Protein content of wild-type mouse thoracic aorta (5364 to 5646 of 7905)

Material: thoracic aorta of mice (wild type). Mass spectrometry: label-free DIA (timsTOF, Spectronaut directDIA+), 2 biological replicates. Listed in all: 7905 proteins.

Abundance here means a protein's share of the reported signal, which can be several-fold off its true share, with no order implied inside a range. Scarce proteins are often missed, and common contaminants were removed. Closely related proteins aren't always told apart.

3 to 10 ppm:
{"Symbol": "2410002F23Rik", "Description": "RIKEN cDNA 2410002F23 gene"}
{"Symbol": "Acacb", "Description": "Acetyl-CoA carboxylase 2"}
{"Symbol": "Acad10", "Description": "Acyl-CoA dehydrogenase family member 10"}
{"Symbol": "Acbd5", "Description": "Acyl-CoA-binding domain-containing protein 5"}
{"Symbol": "Adamts5", "Description": "A disintegrin and metalloproteinase with thrombospondin motifs 5"}
{"Symbol": "Aldoc", "Description": "Fructose-bisphosphate aldolase C"}
{"Symbol": "Alg12", "Description": "Dol-P-Man:Man(7)GlcNAc(2)-PP-Dol alpha-1,6-mannosyltransferase"}
{"Symbol": "Angpt2", "Description": "Angiopoietin-2"}
{"Symbol": "Ankrd27", "Description": "Ankyrin repeat domain-containing protein 27"}
{"Symbol": "Anln", "Description": "Anillin"}
{"Symbol": "Apaf1", "Description": "Apoptotic protease-activating factor 1"}
{"Symbol": "Apba1", "Description": "Amyloid-beta A4 precursor protein-binding family A member 1"}
{"Symbol": "Apoa2", "Description": "Apolipoprotein A-II"}
{"Symbol": "Arfrp1", "Description": "ADP-ribosylation factor-related protein 1"}
{"Symbol": "Arl5a", "Description": "ADP-ribosylation factor-like protein 5A"}
{"Symbol": "Atraid", "Description": "All-trans retinoic acid-induced differentiation factor"}
{"Symbol": "Banf1", "Description": "Barrier-to-autointegration factor"}
{"Symbol": "Bbs2", "Description": "BBSome complex member BBS2"}
{"Symbol": "Bhmt", "Description": "Betaine--homocysteine S-methyltransferase 1"}
{"Symbol": "Bicc1", "Description": "Protein bicaudal C homolog 1"}
{"Symbol": "Bmp2k", "Description": "BMP-2-inducible protein kinase"}
{"Symbol": "Bmx", "Description": "Cytoplasmic tyrosine-protein kinase BMX"}
{"Symbol": "Bptf", "Description": "Bromodomain PHD finger transcription factor"}
{"Symbol": "Btaf1", "Description": "B-TFIID TATA-box binding protein associated factor 1"}
{"Symbol": "Bysl", "Description": "Bystin"}
{"Symbol": "C2", "Description": "Complement C2"}
{"Symbol": "C2cd5", "Description": "C2 domain-containing protein 5"}
{"Symbol": "Cadm1", "Description": "Cell adhesion molecule 1"}
{"Symbol": "Camp", "Description": "Cathelicidin antimicrobial peptide"}
{"Symbol": "Cant1", "Description": "Soluble calcium-activated nucleotidase 1"}
{"Symbol": "Caskin2", "Description": "Caskin-2"}
{"Symbol": "Castor1", "Description": "Cytosolic arginine sensor for mTORC1 subunit 1"}
{"Symbol": "Ccl9", "Description": "C-C motif chemokine 9"}
{"Symbol": "Ccm2", "Description": "Cerebral cavernous malformations protein 2 homolog"}
{"Symbol": "Cd48", "Description": "CD48 antigen"}
{"Symbol": "Cdh3", "Description": "Cadherin-3"}
{"Symbol": "Cdkl5", "Description": "Cyclin-dependent kinase-like 5"}
{"Symbol": "Cep170b", "Description": "Centrosomal protein of 170 kDa protein B"}
{"Symbol": "Cfdp1", "Description": "Craniofacial development protein 1"}
{"Symbol": "Cggbp1", "Description": "CGG triplet repeat-binding protein 1"}
{"Symbol": "Chka", "Description": "Choline kinase alpha"}
{"Symbol": "Chst3", "Description": "Carbohydrate sulfotransferase 3"}
{"Symbol": "Chsy1", "Description": "Chondroitin sulfate synthase 1"}
{"Symbol": "Churc1", "Description": "Protein Churchill"}
{"Symbol": "Clns1a", "Description": "Methylosome subunit pICln"}
{"Symbol": "Cmklr1", "Description": "Chemerin-like receptor 1"}
{"Symbol": "Cnksr3", "Description": "Connector enhancer of kinase suppressor of ras 3"}
{"Symbol": "Commd4", "Description": "COMM domain-containing protein 4"}
{"Symbol": "Cpd", "Description": "Carboxypeptidase D"}
{"Symbol": "Cpt1c", "Description": "Palmitoyl thioesterase CPT1C"}
{"Symbol": "Cryba1", "Description": "Beta-A3/A1 crystallin protein"}
{"Symbol": "Crybb1", "Description": "Beta-crystallin B1"}
{"Symbol": "Crym", "Description": "Ketimine reductase mu-crystallin"}
{"Symbol": "Csgalnact2", "Description": "Chondroitin sulfate N-acetylgalactosaminyltransferase 2"}
{"Symbol": "Ctbs", "Description": "Di-N-acetylchitobiase"}
{"Symbol": "Ctso", "Description": "Cathepsin O"}
{"Symbol": "Cux1", "Description": "Homeobox protein cut-like 1"}
{"Symbol": "Cwf19l1", "Description": "CWF19-like protein 1"}
{"Symbol": "Cybb", "Description": "NADPH oxidase 2"}
{"Symbol": "Cyp2f2", "Description": "Cytochrome P450 2F2"}
{"Symbol": "Cyria", "Description": "CYFIP-related Rac1 interactor A"}
{"Symbol": "Dcp1a", "Description": "mRNA-decapping enzyme 1A"}
{"Symbol": "Ddrgk1", "Description": "DDRGK domain-containing protein 1"}
{"Symbol": "Ddx56", "Description": "Probable ATP-dependent RNA helicase DDX56"}
{"Symbol": "Dennd6a", "Description": "Protein DENND6A"}
{"Symbol": "Dera", "Description": "Deoxyribose-phosphate aldolase"}
{"Symbol": "Dhrs7c", "Description": "Dehydrogenase/reductase SDR family member 7C"}
{"Symbol": "Dhx8", "Description": "ATP-dependent RNA helicase DHX8"}
{"Symbol": "Dido1", "Description": "Death-inducer obliterator 1"}
{"Symbol": "Dimt1", "Description": "Dimethyladenosine transferase"}
{"Symbol": "Dynlrb1", "Description": "Dynein light chain roadblock-type 1"}
{"Symbol": "Eef1akmt2", "Description": "EEF1A lysine methyltransferase 2"}
{"Symbol": "Egln1", "Description": "Egl nine homolog 1"}
{"Symbol": "Eif3k", "Description": "Eukaryotic translation initiation factor 3 subunit K"}
{"Symbol": "Eloa", "Description": "Elongin-A"}
{"Symbol": "Elp6", "Description": "Elongator complex protein 6"}
{"Symbol": "Enpp5", "Description": "Ectonucleotide pyrophosphatase/phosphodiesterase family member 5"}
{"Symbol": "Enpp6", "Description": "Glycerophosphocholine cholinephosphodiesterase ENPP6"}
{"Symbol": "Evpl", "Description": "Envoplakin"}
{"Symbol": "Exog", "Description": "Nuclease EXOG, mitochondrial"}
{"Symbol": "Ext1", "Description": "Exostosin-1"}
{"Symbol": "Fabp7", "Description": "Fatty acid-binding protein, brain"}
{"Symbol": "Fastkd2", "Description": "FAST kinase domain-containing protein 2, mitochondrial"}
{"Symbol": "Fbxo4", "Description": "F-box only protein 4"}
{"Symbol": "Fbxw8", "Description": "F-box/WD repeat-containing protein 8"}
{"Symbol": "Fgfr2", "Description": "Fibroblast growth factor receptor 2"}
{"Symbol": "Fnbp1l", "Description": "Formin-binding protein 1-like"}
{"Symbol": "Focad", "Description": "Focadhesin"}
{"Symbol": "Frmd6", "Description": "FERM domain-containing protein 6"}
{"Symbol": "Gabra3", "Description": "Gamma-aminobutyric acid receptor subunit alpha-3"}
{"Symbol": "Gdpgp1", "Description": "GDP-D-glucose phosphorylase 1"}
{"Symbol": "Gemin5", "Description": "Gem-associated protein 5"}
{"Symbol": "Gfod1", "Description": "Glucose-fructose oxidoreductase domain-containing protein 1"}
{"Symbol": "Glmn", "Description": "Glomulin"}
{"Symbol": "Gnl3", "Description": "Guanine nucleotide-binding protein-like 3"}
{"Symbol": "Gnpat", "Description": "Dihydroxyacetone phosphate acyltransferase"}
{"Symbol": "Golm2", "Description": "Protein GOLM2"}
{"Symbol": "Golph3l", "Description": "Golgi phosphoprotein 3-like"}
{"Symbol": "Gosr2", "Description": "Golgi SNAP receptor complex member 2"}
{"Symbol": "Gpr39", "Description": "G-protein coupled receptor 39"}
{"Symbol": "Grpel1", "Description": "GrpE protein homolog 1, mitochondrial"}
{"Symbol": "Gsdma2/Gsdma", "Description": "Gasdermin-A2"}
{"Symbol": "Gtf2f1", "Description": "General transcription factor IIF subunit 1"}
{"Symbol": "H2-Eb1", "Description": "H-2 class II histocompatibility antigen, E-S beta chain"}
{"Symbol": "Hal", "Description": "Histidine ammonia-lyase"}
{"Symbol": "Heca", "Description": "Hdc homolog, cell cycle regulator"}
{"Symbol": "Hexim1", "Description": "Protein HEXIM1"}
{"Symbol": "Hgfac", "Description": "Hepatocyte growth factor activator serine protease"}
{"Symbol": "Hint3", "Description": "Adenosine 5'-monophosphoramidase HINT3"}
{"Symbol": "Homer1", "Description": "Homer protein homolog 1"}
{"Symbol": "Ifit1", "Description": "Antiviral innate immune response effector IFIT1"}
{"Symbol": "Ift122", "Description": "Intraflagellar transport protein 122 homolog"}
{"Symbol": "Ift81", "Description": "Intraflagellar transport protein 81 homolog"}
{"Symbol": "Igbp1", "Description": "Immunoglobulin-binding protein 1"}
{"Symbol": "Igf2bp2", "Description": "Insulin-like growth factor 2 mRNA-binding protein 2"}
{"Symbol": "Igkv2-137", "Description": "Immunoglobulin kappa chain variable 2-137"}
{"Symbol": "Igkv9-120", "Description": "Immunoglobulin kappa chain variable 9-120"}
{"Symbol": "Il11ra2/Il11ra1", "Description": "Interleukin-11 receptor subunit alpha-2"}
{"Symbol": "Imp4", "Description": "U3 small nucleolar ribonucleoprotein protein IMP4"}
{"Symbol": "Ints2", "Description": "Integrator complex subunit 2"}
{"Symbol": "Irgm2", "Description": "Immunity-related GTPase family M protein 2"}
{"Symbol": "Itfg2", "Description": "KICSTOR complex protein ITFG2"}
{"Symbol": "Kank3", "Description": "KN motif and ankyrin repeat domain-containing protein 3"}
{"Symbol": "Kat7", "Description": "Histone acetyltransferase"}
{"Symbol": "Ksr1", "Description": "Kinase suppressor of Ras 1"}
{"Symbol": "Larp4", "Description": "La-related protein 4"}
{"Symbol": "Lix1l", "Description": "LIX1-like protein"}
{"Symbol": "Lmo4", "Description": "LIM domain transcription factor LMO4"}
{"Symbol": "Lpcat2", "Description": "Lysophosphatidylcholine acyltransferase 2"}
{"Symbol": "Lpgat1", "Description": "Acyl-CoA:lysophosphatidylglycerol acyltransferase 1"}
{"Symbol": "Lrrk2", "Description": "Leucine-rich repeat serine/threonine-protein kinase 2"}
{"Symbol": "Lsm7", "Description": "U6 snRNA-associated Sm-like protein LSm7"}
{"Symbol": "Lyar", "Description": "Cell growth-regulating nucleolar protein"}
{"Symbol": "Lyg1", "Description": "Lysozyme g-like protein 1"}
{"Symbol": "Lztr1", "Description": "Leucine-zipper-like transcriptional regulator 1"}
{"Symbol": "Maged1", "Description": "Melanoma-associated antigen D1"}
{"Symbol": "Man1a1", "Description": "Mannosyl-oligosaccharide 1,2-alpha-mannosidase IA"}
{"Symbol": "Matn4", "Description": "Matrilin-4"}
{"Symbol": "Max", "Description": "Protein max"}
{"Symbol": "Mbnl2", "Description": "Muscleblind-like protein 2"}
{"Symbol": "Mcee", "Description": "Methylmalonyl-CoA epimerase, mitochondrial"}
{"Symbol": "Mcm2", "Description": "DNA replication licensing factor MCM2"}
{"Symbol": "Mcm6", "Description": "DNA replication licensing factor MCM6"}
{"Symbol": "Meaf6", "Description": "Chromatin modification-related protein MEAF6"}
{"Symbol": "Mecom", "Description": "Histone-lysine N-methyltransferase MECOM"}
{"Symbol": "Med23", "Description": "Mediator of RNA polymerase II transcription subunit 23"}
{"Symbol": "Mef2a", "Description": "Myocyte-specific enhancer factor 2A"}
{"Symbol": "Meis2/Meis1", "Description": "Homeobox protein Meis2"}
{"Symbol": "Mettl13", "Description": "eEF1A lysine and N-terminal methyltransferase"}
{"Symbol": "Mettl16", "Description": "RNA N(6)-adenosine-methyltransferase METTL16"}
{"Symbol": "Mfsd5", "Description": "Molybdate-anion transporter"}
{"Symbol": "Micu3", "Description": "Calcium uptake protein 3, mitochondrial"}
{"Symbol": "Mindy3", "Description": "Ubiquitin carboxyl-terminal hydrolase MINDY-3"}
{"Symbol": "Mkln1", "Description": "Muskelin"}
{"Symbol": "Mndal", "Description": "Myeloid cell nuclear differentiation antigen-like protein"}
{"Symbol": "Mrps11", "Description": "Small ribosomal subunit protein uS11m"}
{"Symbol": "Mrps15", "Description": "Small ribosomal subunit protein uS15m"}
{"Symbol": "Msh6", "Description": "DNA mismatch repair protein Msh6"}
{"Symbol": "Msrb1", "Description": "Methionine-R-sulfoxide reductase B1"}
{"Symbol": "Mterf2", "Description": "Transcription termination factor 2, mitochondrial"}
{"Symbol": "Mvk", "Description": "Mevalonate kinase"}
{"Symbol": "Myo18b", "Description": "Myosin XVIIIb"}
{"Symbol": "Myo5a", "Description": "Unconventional myosin-Va"}
{"Symbol": "Nars2", "Description": "Asparaginyl-tRNA synthetase"}
{"Symbol": "Nav1", "Description": "Neuron navigator 1"}
{"Symbol": "Nbn", "Description": "Nibrin"}
{"Symbol": "Nckap1l", "Description": "Nck-associated protein 1-like"}
{"Symbol": "Nek1", "Description": "Serine/threonine-protein kinase Nek1"}
{"Symbol": "Nenf", "Description": "Neudesin"}
{"Symbol": "Neu2", "Description": "Sialidase-2"}
{"Symbol": "Nfyc", "Description": "Nuclear transcription factor Y subunit gamma"}
{"Symbol": "Ninj1", "Description": "Ninjurin-1"}
{"Symbol": "Nlgn4l", "Description": "Neuroligin 4-like"}
{"Symbol": "Nmd3", "Description": "60S ribosomal export protein NMD3"}
{"Symbol": "Nop9", "Description": "Nucleolar protein 9"}
{"Symbol": "Npl", "Description": "N-acetylneuraminate lyase"}
{"Symbol": "Nufip2", "Description": "FMR1-interacting protein NUFIP2"}
{"Symbol": "Nup50", "Description": "Nuclear pore complex protein Nup50"}
{"Symbol": "Otud6b", "Description": "Deubiquitinase OTUD6B"}
{"Symbol": "Pard3b", "Description": "Partitioning defective 3 homolog B"}
{"Symbol": "Pcbp4", "Description": "Poly(rC)-binding protein 4"}
{"Symbol": "Pcgf2", "Description": "Polycomb group RING finger protein 2"}
{"Symbol": "Pctp", "Description": "Phosphatidylcholine transfer protein"}
{"Symbol": "Peli2", "Description": "E3 ubiquitin-protein ligase pellino homolog 2"}
{"Symbol": "Pex3", "Description": "Peroxisomal biogenesis factor 3"}
{"Symbol": "Pgs1", "Description": "CDP-diacylglycerol--glycerol-3-phosphate 3-phosphatidyltransferase, mitochondrial"}
{"Symbol": "Phex", "Description": "Phosphate-regulating neutral endopeptidase PHEX"}
{"Symbol": "Phf1", "Description": "PHD finger protein 1"}
{"Symbol": "Pkd1", "Description": "Polycystin-1"}
{"Symbol": "Pkhd1l1", "Description": "Fibrocystin-L"}
{"Symbol": "Plce1", "Description": "1-phosphatidylinositol 4,5-bisphosphate phosphodiesterase epsilon-1"}
{"Symbol": "Plcg2", "Description": "1-phosphatidylinositol 4,5-bisphosphate phosphodiesterase gamma-2"}
{"Symbol": "Plekhb2", "Description": "Pleckstrin homology domain-containing family B member 2"}
{"Symbol": "Polb", "Description": "DNA polymerase beta"}
{"Symbol": "Polr1c", "Description": "DNA-directed RNA polymerases I and III subunit RPAC1"}
{"Symbol": "Ppil2", "Description": "RING-type E3 ubiquitin-protein ligase PPIL2"}
{"Symbol": "Ppp1r18", "Description": "Phostensin"}
{"Symbol": "Ppp1r8", "Description": "Nuclear inhibitor of protein phosphatase 1"}
{"Symbol": "Ppp6r2", "Description": "Protein phosphatase 6, regulatory subunit 2"}
{"Symbol": "Prdm16", "Description": "Histone-lysine N-methyltransferase PRDM16"}
{"Symbol": "Prkdc", "Description": "DNA-dependent protein kinase catalytic subunit"}
{"Symbol": "Proz", "Description": "Vitamin K-dependent protein Z"}
{"Symbol": "Ptdss2", "Description": "Phosphatidylserine synthase 2"}
{"Symbol": "Ptpn14", "Description": "Tyrosine-protein phosphatase non-receptor type 14"}
{"Symbol": "Pxdc1", "Description": "PX domain-containing protein 1"}
{"Symbol": "Pym1", "Description": "Partner of Y14 and mago"}
{"Symbol": "Rab29", "Description": "Ras-related protein Rab"}
{"Symbol": "Ranbp10", "Description": "Ran-binding protein 10"}
{"Symbol": "Rasa4", "Description": "Ras GTPase-activating protein 4"}
{"Symbol": "Rb1cc1", "Description": "RB1-inducible coiled-coil protein 1"}
{"Symbol": "Rbl2", "Description": "Retinoblastoma-like protein 2"}
{"Symbol": "Rbm28", "Description": "RNA-binding protein 28"}
{"Symbol": "Rbm5", "Description": "RNA-binding protein 5"}
{"Symbol": "Rbms1", "Description": "RNA-binding motif, single-stranded-interacting protein 1"}
{"Symbol": "Rbsn", "Description": "Rabenosyn-5"}
{"Symbol": "Recql", "Description": "ATP-dependent DNA helicase Q1"}
{"Symbol": "Reep4", "Description": "Receptor expression-enhancing protein 4"}
{"Symbol": "Rftn2", "Description": "Raftlin-2"}
{"Symbol": "Rgl2", "Description": "Ral guanine nucleotide dissociation stimulator-like 2"}
{"Symbol": "Rhbdd1", "Description": "Rhomboid-related protein 4"}
{"Symbol": "Rho", "Description": "Rhodopsin"}
{"Symbol": "Rhoq", "Description": "Rho-related GTP-binding protein RhoQ"}
{"Symbol": "Rps6ka5", "Description": "Ribosomal protein S6 kinase alpha-5"}
{"Symbol": "Rspry1", "Description": "RING finger and SPRY domain-containing protein 1"}
{"Symbol": "S100a13", "Description": "Protein S100-A13"}
{"Symbol": "Sap30bp", "Description": "SAP30-binding protein"}
{"Symbol": "Scaf8", "Description": "SR-related and CTD-associated factor 8"}
{"Symbol": "Sdf4", "Description": "45 kDa calcium-binding protein"}
{"Symbol": "Sec22a", "Description": "Vesicle-trafficking protein SEC22a"}
{"Symbol": "Sema3d", "Description": "Semaphorin-3D"}
{"Symbol": "Serpina10", "Description": "Protein Z-dependent protease inhibitor"}
{"Symbol": "Sfxn5", "Description": "Sideroflexin-5"}
{"Symbol": "Sh2b1", "Description": "SH2B adapter protein 1"}
{"Symbol": "Sh3pxd2a", "Description": "SH3 and PX domain-containing protein 2A"}
{"Symbol": "Skap2", "Description": "Src kinase-associated phosphoprotein 2"}
{"Symbol": "Slc25a16", "Description": "Solute carrier family 25 member 16"}
{"Symbol": "Slc35f6", "Description": "Solute carrier family 35 member F6"}
{"Symbol": "Slc39a14", "Description": "Metal cation symporter ZIP14"}
{"Symbol": "Slc4a1ap", "Description": "Solute carrier family 4 (anion exchanger), member 1, adaptor protein"}
{"Symbol": "Slc4a2", "Description": "Anion exchange protein 2"}
{"Symbol": "Slc4a4", "Description": "Electrogenic sodium bicarbonate cotransporter 1"}
{"Symbol": "Slco3a1", "Description": "Solute carrier organic anion transporter family member 3A1"}
{"Symbol": "Slfn5", "Description": "Schlafen family member 5"}
{"Symbol": "Smurf2", "Description": "E3 ubiquitin-protein ligase SMURF2"}
{"Symbol": "Snca", "Description": "Alpha-synuclein"}
{"Symbol": "Snx13", "Description": "Sorting nexin-13"}
{"Symbol": "Sos1", "Description": "Son of sevenless homolog 1"}
{"Symbol": "Sphkap", "Description": "A-kinase anchor protein SPHKAP"}
{"Symbol": "Ssh1", "Description": "Protein phosphatase Slingshot homolog 1"}
{"Symbol": "Ssu72", "Description": "RNA polymerase II subunit A C-terminal domain phosphatase SSU72"}
{"Symbol": "Stat2", "Description": "Signal transducer and activator of transcription"}
{"Symbol": "Stk16", "Description": "Serine/threonine-protein kinase 16"}
{"Symbol": "Tex10", "Description": "Testis-expressed protein 10"}
{"Symbol": "Thsd7a", "Description": "Thrombospondin type-1 domain-containing protein 7A"}
{"Symbol": "Timm17a", "Description": "Mitochondrial import inner membrane translocase subunit Tim17-A"}
{"Symbol": "Tmem129", "Description": "E3 ubiquitin-protein ligase TM129"}
{"Symbol": "Tmem168", "Description": "Transmembrane protein 168"}
{"Symbol": "Tmem181a", "Description": "Transmembrane protein 181A"}
{"Symbol": "Tmem230", "Description": "Transmembrane protein 230"}
{"Symbol": "Tmub1", "Description": "Transmembrane and ubiquitin-like domain-containing protein 1"}
{"Symbol": "Tnnc1", "Description": "Troponin C, slow skeletal and cardiac muscles"}
{"Symbol": "Tnrc6b", "Description": "Trinucleotide repeat-containing gene 6B protein"}
{"Symbol": "Tpbg", "Description": "Trophoblast glycoprotein"}
{"Symbol": "Tradd", "Description": "Tumor necrosis factor receptor type 1-associated DEATH domain protein"}
{"Symbol": "Trim16", "Description": "Tripartite motif-containing protein 16"}
{"Symbol": "Trmt1", "Description": "tRNA (guanine(26)-N(2))-dimethyltransferase"}
{"Symbol": "Trmt10c", "Description": "tRNA methyltransferase 10 homolog C"}
{"Symbol": "Trmt5", "Description": "tRNA (guanine(37)-N(1))-methyltransferase"}
{"Symbol": "Ttc5", "Description": "Tetratricopeptide repeat protein 5"}
{"Symbol": "Ttpal", "Description": "Alpha-tocopherol transfer protein-like"}
{"Symbol": "Tvp23b", "Description": "Golgi apparatus membrane protein TVP23 homolog B"}
{"Symbol": "Ugt1a6", "Description": "UDP-glucuronosyltransferase 1A6"}
{"Symbol": "Upf3b", "Description": "UPF3 regulator of nonsense transcripts homolog B (yeast)"}
{"Symbol": "Wapl", "Description": "Wings apart-like protein homolog"}
{"Symbol": "Wwox", "Description": "WW domain-containing oxidoreductase"}
{"Symbol": "Xiap", "Description": "E3 ubiquitin-protein ligase XIAP"}
{"Symbol": "Xpo4", "Description": "Exportin-4"}
{"Symbol": "Zc3h11a", "Description": "Zinc finger CCCH domain-containing protein 11A"}
{"Symbol": "Zc3hc1", "Description": "Zinc finger C3HC-type protein 1"}
{"Symbol": "Zeb1", "Description": "Zinc finger E-box-binding homeobox 1"}
{"Symbol": "Zftraf1", "Description": "Zinc finger TRAF-type-containing protein 1"}
{"Symbol": "Zfyve16", "Description": "Zinc finger FYVE domain-containing protein 16"}
{"Symbol": "Zmat2", "Description": "Zinc finger matrin-type protein 2"}